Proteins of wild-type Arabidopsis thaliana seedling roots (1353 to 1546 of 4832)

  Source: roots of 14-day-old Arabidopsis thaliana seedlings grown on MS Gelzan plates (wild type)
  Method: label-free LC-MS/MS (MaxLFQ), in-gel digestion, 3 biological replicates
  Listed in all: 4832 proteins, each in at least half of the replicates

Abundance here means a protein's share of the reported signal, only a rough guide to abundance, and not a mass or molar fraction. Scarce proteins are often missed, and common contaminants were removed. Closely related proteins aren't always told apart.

rank	gene name	accession	protein	amount (ppm)	seen in
1353	URH1	Q9SJM7	Uridine nucleosidase 1	110	3/3
1354	GAMMACA1	Q9FWR5	Gamma carbonic anhydrase 1, mitochondrial	110	3/3
1355	SDH2-1	Q8LBZ7	Succinate dehydrogenase [ubiquinone] iron-sulfur subunit 1, mitochondrial	110	3/3
1356	At5g64250	AT5G64250	Uncharacterized protein	110	3/3
1357	XXT5	Q9CA75	Probable xyloglucan 6-xylosyltransferase 5	110	3/3
1358	emb2742	AT3G12670.1	CTP synthase 2, embryo defective 2742	110	3/3
1359	XK2	Q949W8	Xylulose kinase 2	110	3/3
1360	XPO1	Q9SMV6	Protein EXPORTIN 1A	110	3/3
1361	ADT5	Q9FNJ8	Arogenate dehydratase 5, chloroplastic	110	3/3
1362	TSBtype2	AT5G38530.1	tryptophan synthase beta type 2	110	3/3
1363	At1g50920	Q9C6I8	Nucleolar GTP-binding protein 1	110	3/3
1364	VLN3	O81645	Villin-3	110	3/3
1365	PTEN2A	Q9LT75	Phosphatidylinositol 3,4,5-trisphosphate 3-phosphatase and protein-tyrosine-phosphatase PTEN2A	110	3/3
1366	MAC7	AT2G38770	MOS4-ASSOCIATED COMPLEX 7, EMBRYO DEFECTIVE 2765	110	3/3
1367	At5g43830	AT5G43830	DUF3700 domain-containing protein	110	3/3
1368	MCCA	Q42523	Methylcrotonoyl-CoA carboxylase subunit alpha, mitochondrial	110	3/3
1369	At3g03100	Q9M9M9	Probable NADH dehydrogenase [ubiquinone] 1 alpha subcomplex subunit 12	110	3/3
1370	ABCB28	Q8LPQ6	ABC transporter B family member 28	110	3/3
1371	At4g02580	O22769	NADH dehydrogenase [ubiquinone] flavoprotein 2, mitochondrial	110	3/3
1372	TMN7	Q9LIC2	Transmembrane 9 superfamily member 7	110	3/3
1373	EIF6-2	Q9M060	Eukaryotic translation initiation factor 6-2	110	3/3
1374	HOP1	Q9LNB6	Hsp70-Hsp90 organizing protein 1	110	3/3
1375	TIL	Q9FGT8	Temperature-induced lipocalin-1	110	3/3
1376	MRF3	Q8W4Q4	MA3 DOMAIN-CONTAINING TRANSLATION REGULATORY FACTOR 3	110	3/3
1377	NRPB5L1	Q9FJL8	DNA-directed RNA polymerase subunit 5-like protein 1	110	3/3
1378	RBGD2	AT2G33410	RNA-binding glycine-rich protein D2	110	3/3
1379	At5g55530	AT5G55530	(thale cress) hypothetical protein	110	3/3
1380	RH51	Q9LIH9	DEAD-box ATP-dependent RNA helicase 51	110	3/3
1381	BSK7	F4I3M3	Serine/threonine-protein kinase BSK7	110	3/3
1382	MO2	O81816	Monooxygenase 2	110	3/3
1383	GSTT1	Q9ZRT5	Glutathione S-transferase T1	110	3/3
1384	PRMT11	Q9SU94	Protein arginine N-methyltransferase 1.1	110	3/3
1385	At5g66910	Q9FKZ0	Probable disease resistance protein At5g66910	110	3/3
1386	ACLB-2	Q9FGX1	ATP-citrate synthase beta chain protein 2	110	3/3
1387	MDAR4	Q9LK94	Monodehydroascorbate reductase 4, peroxisomal	110	3/3
1388	FHY	Q84MD8	Bifunctional riboflavin kinase/FMN phosphatase	110	3/3
1389	PLC2	Q39033	Phosphoinositide phospholipase C 2	110	3/3
1390	NAA10	Q9FKI4	N-terminal acetyltransferase A complex catalytic subunit NAA10	110	3/3
1391	IMPDH	P47996	Inosine-5'-monophosphate dehydrogenase 1	110	3/3
1392	REP	Q8LLD4	Rab escort protein 1	110	3/3
1393	SRP-54C	P49967	Signal recognition particle subunit SRP54 3	110	3/3
1394	SCPL11	Q2V465	Serine carboxypeptidase-like 11	110	3/3
1395	ANNAT7	Q9LX07	Annexin D7	110	3/3
1396	FDH1	Q9S7E4	Formate dehydrogenase, chloroplastic/mitochondrial	110	3/3
1397	At4g12510	AT4G12510	(thale cress) hypothetical protein	110	3/3
1398	RRP5	F4J8K6	rRNA biogenesis protein RRP5	110	3/3
1399	At5g44400	Q9FKU8	Berberine bridge enzyme-like 26	110	3/3
1400	At3g01790	AT3G01790	At1g01640	110	3/3
1401	CAP1	O65902	Cyclase-associated protein 1	110	3/3
1402	LHCB4.1	Q07473	Chlorophyll a-b binding protein CP29.1, chloroplastic	110	3/3
1403	LOX1	Q06327	Linoleate 9S-lipoxygenase 1	110	3/3
1404	DAPF	Q9LFG2	Diaminopimelate epimerase, chloroplastic	110	3/3
1405	At2g31490	AT2G31490	At2g31490	110	3/3
1406	PCS1	Q9S7Z3	Glutathione gamma-glutamylcysteinyltransferase 1	110	3/3
1407	At5g57330	AT5G57330	glucose-6-phosphate 1-epimerase	110	3/3
1408	HISN8	Q9C5U8	Histidinol dehydrogenase, chloroplastic	110	3/3
1409	At3g19010	AT3G19010	Fe2OG dioxygenase domain-containing protein	110	3/3
1410	At3g13160	Q9LK57	Small ribosomal subunit protein mS79 (rPPR3b)	110	3/3
1411	At5g51830	Q9FLH8	Probable fructokinase-7	110	3/3
1412	MTK	Q9C6D2	Methylthioribose kinase	110	3/3
1413	At5g11810	AT5G11810	Uncharacterized protein	110	3/3
1414	At2g35810	AT2G35810	Ureidoglycolate hydrolase	100	3/3
1415	BGLU26	O64883	Beta-glucosidase 26, peroxisomal	100	3/3
1416	At2g22400	AT2G22400	Uncharacterized protein At2g22400	100	3/3
1417	AtUSP	AT3G53990.1	Universal stress protein	100	3/3
1418	At1g21680	AT1G21680	DPP6 N-terminal domain-like protein	100	3/3
1419	AMPD	O80452	AMP deaminase	100	3/3
1420	RAD23D	Q84L30	Ubiquitin receptor RAD23d	100	3/3
1421	P4H2	F4JAU3	Prolyl 4-hydroxylase 2	100	3/3
1422	EMB3003	Q9C8P0	Dihydrolipoyllysine-residue acetyltransferase component 5 of pyruvate dehydrogenase complex, chloroplastic	100	3/3
1423	NMT1	Q9FR44	Phosphoethanolamine N-methyltransferase 1	100	3/3
1424	ALPHA-ADR	Q8LPL6	AP-2 complex subunit alpha-1	100	3/3
1425	At5g21105	AT5G21105	L-ascorbate oxidase	100	3/3
1426	At5g11560	AT5G11560	ER membrane protein complex subunit 1	100	3/3
1427	ATX1	Q94BT9	Copper transport protein ATX1	100	3/3
1428	At1g26460	Q9FZD1	Pentatricopeptide repeat-containing protein At1g26460, mitochondrial	100	3/3
1429	CSN2	Q8W207	COP9 signalosome complex subunit 2	100	3/3
1430	At4g26220	Q9C5D7	Probable caffeoyl-CoA O-methyltransferase At4g26220	100	3/3
1431	At1g64650	AT1G64650	Molybdate-anion transporter	100	3/3
1432	ACA10	Q9SZR1	Calcium-transporting ATPase 10, plasma membrane-type	100	3/3
1433	TIF4A-3	Q9CAI7	Eukaryotic initiation factor 4A-3	100	3/3
1434	At3g09540	AT3G09540	Pectate lyase	100	2/3
1435	ABCG36	Q9XIE2	ABC transporter G family member 36	100	3/3
1436	AGM2	Q9FYG0	Arabinogalactan O-methyltransferase 2	100	3/3
1437	PAE1	O81149	Proteasome subunit alpha type-5-A	100	3/3
1438	PDR2	Q9LT02	Probable manganese-transporting ATPase PDR2	100	3/3
1439	UMK3	O04905	UMP-CMP kinase 3	100	3/3
1440	FAAH	Q7XJJ7	Fatty acid amide hydrolase	100	3/3
1441	NFD3	Q8VZT8	Small ribosomal subunit protein uS11m	100	3/3
1442	PRP39-1	Q93ZR3	Pre-mRNA-processing factor 39-1	100	3/3
1443	At1g62640	P49243	Beta-ketoacyl-[acyl-carrier-protein] synthase III, chloroplastic	100	3/3
1444	SELO	AT5G13030	SELENOPROTEIN O	100	3/3
1445	DDI1	Q1EBV4	Protein DNA-DAMAGE INDUCIBLE 1	100	3/3
1446	VAMP711	O49377	Vesicle-associated membrane protein 711	100	3/3
1447	PHS1	Q9LIB2	Alpha-glucan phosphorylase 1	100	3/3
1448	MED12	H3K2Y6	Mediator of RNA polymerase II transcription subunit 12	100	3/3
1449	At3g18860	AT3G18860	Transducin family protein / WD-40 repeat family protein	100	3/3
1450	UGT72B1	Q9M156	UDP-glycosyltransferase 72B1	100	3/3
1451	RTNLB1	Q9SUR3	Reticulon-like protein B1	100	3/3
1452	GAMMACA3	Q94AU7	Gamma carbonic anhydrase 3, mitochondrial	100	3/3
1453	ABCG34	Q7PC87	ABC transporter G family member 34	100	3/3
1454	TAT	Q9LVY1	Tyrosine aminotransferase	100	3/3
1455	AARE	Q84LM4	Acylamino-acid-releasing enzyme	100	3/3
1456	RPL9D	Q9SZX9	Large ribosomal subunit protein uL6x	100	3/3
1457	CYTB5-D	Q9ZWT2	Cytochrome B5 isoform D	100	3/3
1458	AMC4	O64517	Metacaspase-4	100	3/3
1459	At4g17280	Q8VYH6	Cytochrome b561 and DOMON domain-containing protein At4g17280	100	3/3
1460	EMB2785	AT2G31060	EMBRYO DEFECTIVE 2785	100	3/3
1461	At1g30470	AT1G30470	SIT4 phosphatase-associated family protein	100	3/3
1462	PP2AA2	Q38950	Serine/threonine-protein phosphatase 2A 65 kDa regulatory subunit A beta isoform	100	3/3
1463	CHI3	Q8VZW3	Probable chalcone--flavanone isomerase 3	100	3/3
1464	CYS6	Q8H0X6	Cysteine proteinase inhibitor 6	99	3/3
1465	TIF3D1	P56820	Eukaryotic translation initiation factor 3 subunit D	99	3/3
1466	ZRF1b	AT5G06110	ZUOTIN-RELATED FACTOR 1b, gonidialess A/Zuotin related factor A2, gonidialess A/Zuotin related factor A1	99	3/3
1467	NMD3	AT2G03820	Nonsense-Mediated mRNA Decay 3	99	3/3
1468	ASE1	Q9SI61	Amidophosphoribosyltransferase 1, chloroplastic	99	3/3
1469	UBC36	Q9FZ48	Ubiquitin-conjugating enzyme E2 36	99	3/3
1470	MTN1	Q9T0I8	5'-methylthioadenosine nucleosidase	99	3/3
1471	SCD1	Q8RXA7	DENN domain and WD repeat-containing protein SCD1	99	3/3
1472	CPA	Q8VYF5	N-carbamoylputrescine amidase	99	3/3
1473	SHL	Q9FEN9	Chromatin remodeling protein SHL	99	3/3
1474	CAS1	P38605	Cycloartenol synthase	99	3/3
1475	OST1A	Q9SFX3	Dolichyl-diphosphooligosaccharide--protein glycosyltransferase subunit 1A	98	3/3
1476	AL7	Q8LA16	PHD finger protein ALFIN-LIKE 7	98	3/3
1477	GBPL3	AT5G46070	GUANYLATE-BINDING PROTEIN-LIKE 3	98	3/3
1478	BIG5	F4IXW2	Brefeldin A-inhibited guanine nucleotide-exchange protein 5	98	3/3
1479	At1g12230	AT1G12230	transaldolase	98	3/3
1480	At2g44640	AT2G44640	Expressed protein	98	3/3
1481	At5g10730	AT5G10730	NAD(P)-binding domain-containing protein	98	3/3
1482	RNU1	Q42404	U1 small nuclear ribonucleoprotein 70 kDa	98	3/3
1483	CYP51G1	Q9SAA9	Sterol 14-demethylase	98	3/3
1484	TPL	Q94AI7	Protein TOPLESS	98	3/3
1485	At2g25280	AT2G25280	Protein MEMO1	98	3/3
1486	At4g18030	Q94EJ6	Probable methyltransferase PMT14	97	3/3
1487	PTI11	Q8H1G6	PTI1-like tyrosine-protein kinase 1	97	3/3
1488	DJ1B	Q9MAH3	Protein DJ-1 homolog B	97	3/3
1489	psbB	P56777	Photosystem II CP47 reaction center protein	97	3/3
1490	DRP1E	Q9FNX5	Phragmoplastin DRP1E	97	3/3
1491	At3g51000	AT3G51000	soluble epoxide hydrolase	97	3/3
1492	PAP8	Q8VYZ2	Purple acid phosphatase 8	97	3/3
1493	CYP20-1	Q9SP02	Peptidyl-prolyl cis-trans isomerase CYP20-1	97	3/3
1494	At5g15980	Q8LPF1	Small ribosomal subunit protein mS81 (rPPR8)	97	3/3
1495	CYS1	Q945Q1	Cysteine proteinase inhibitor 1	97	3/3
1496	PSAD2	Q9SA56	Photosystem I reaction center subunit II-2, chloroplastic	97	3/3
1497	MVP1	Q7XA74	Inactive GDSL esterase/lipase-like protein 25	97	3/3
1498	PAP2	Q9LMG7	Probable inactive purple acid phosphatase 2	97	3/3
1499	At5g48480	Q9LV66	Uncharacterized protein At5g48480	97	3/3
1500	JAL10	Q8GWI7	Jacalin-related lectin 10	97	3/3
1501	LHCB2.2	Q9S7J7	Chlorophyll a-b binding protein 2.2, chloroplastic	97	3/3
1502	ARP4	Q84M92	Actin-related protein 4	97	3/3
1503	At3g15020	Q9LKA3	Malate dehydrogenase 2, mitochondrial	96	3/3
1504	CYP83A1	P48421	Cytochrome P450 83A1	96	3/3
1505	At5g10770	Q8S9J6	Aspartyl protease family protein At5g10770	96	3/3
1506	At1g47710	Q9S7T8	Serpin-ZX	96	3/3
1507	RPS3	Q95749	Small ribosomal subunit protein uS3m	96	3/3
1508	At5g28740	AT5G28740	Uncharacterized protein	96	3/3
1509	At4g24340	AT4G24340	At4g24340	96	3/3
1510	PUR2	P52420	Phosphoribosylamine--glycine ligase, chloroplastic	95	3/3
1511	CP31A	Q04836	31 kDa ribonucleoprotein, chloroplastic	95	3/3
1512	RPL38A	O22860	Large ribosomal subunit protein eL38z/eL38y	95	3/3
1513	CHY1	Q9LKJ1	3-hydroxyisobutyryl-CoA hydrolase 1	95	3/3
1514	At5g17000	AT5G17000	2-alkenal reductase [NAD(P)(+)]	95	3/3
1515	RH37	Q84W89	DEAD-box ATP-dependent RNA helicase 37	95	3/3
1516	VPS29	Q9STT2	Vacuolar protein sorting-associated protein 29	95	3/3
1517	PK	Q8W1X2	Pyridoxal kinase	95	3/3
1518	AL4	O81488	PHD finger protein ALFIN-LIKE 4	95	3/3
1519	RER1B	O48671	Protein RER1B	95	3/3
1520	NRPB5A	O81098	DNA-directed RNA polymerases II and IV subunit 5A	95	3/3
1521	At1g73650	AT1G73650	Steroid 5-alpha reductase C-terminal domain-containing protein	95	2/3
1522	PAE11	Q9FH82	Pectin acetylesterase 11	95	3/3
1523	AtHBP2	AT2G37970.1	haem-binding protein 2, cytosolic heme (tetrapyrrole) binding protein 2	95	3/3
1524	AAE7	Q8VZF1	Acetate/butyrate--CoA ligase AAE7, peroxisomal	95	3/3
1525	At5g19110	AT5G19110	Eukaryotic aspartyl protease family protein	94	3/3
1526	CTEXP	AT2G40730	cytoplasmic tRNA export protein	94	3/3
1527	At1g52600	AT1G52600	Signal peptidase complex catalytic subunit SEC11	94	3/3
1528	XDH2	F4JLI5	Xanthine dehydrogenase 2	94	3/3
1529	WIN1	Q9M8M7	Acetylornithine aminotransferase, chloroplastic/mitochondrial	94	3/3
1530	RHM3	Q9LH76	Trifunctional UDP-glucose 4,6-dehydratase/UDP-4-keto-6-deoxy-D-glucose 3,5-epimerase/UDP-4-keto-L-rhamnose-reductase RHM3	94	3/3
1531	UGT73B4	Q7Y232	UDP-glycosyltransferase 73B4	94	3/3
1532	At4g15610	Q9FE29	CASP-like protein 1D1	94	3/3
1533	UKL3	Q8VYB2	Uridine kinase-like protein 3	94	3/3
1534	RPN12A	Q9SGW3	26S proteasome non-ATPase regulatory subunit 8 homolog A	94	3/3
1535	At2g43610	O22842	Endochitinase At2g43610	94	3/3
1536	At5g27410	Q9ASR4	Branched-chain-amino-acid aminotransferase-like protein 2	94	3/3
1537	At4g24330	AT4G24330	At4g24330	93	3/3
1538	IPS3	Q9LX12	Probable inositol 3-phosphate synthase isozyme 3	93	3/3
1539	ITPK1	Q9SBA5	Inositol-tetrakisphosphate 1-kinase 1	93	3/3
1540	At3g55430	AT3G55430	glucan endo-1,3-beta-D-glucosidase	93	3/3
1541	At1g76140	AT1G76140	Prolyl endopeptidase	93	3/3
1542	RDL5	Q9SUS9	Probable cysteine protease RDL5	93	3/3
1543	At1g50380	AT1G50380	Prolyl endopeptidase	93	3/3
1544	At4g02340	AT4G02340	soluble epoxide hydrolase	93	3/3
1545	PUR5	Q05728	Phosphoribosylformylglycinamidine cyclo-ligase, chloroplastic	93	3/3
1546	HISN1A	Q9S762	ATP phosphoribosyltransferase 1, chloroplastic	93	3/3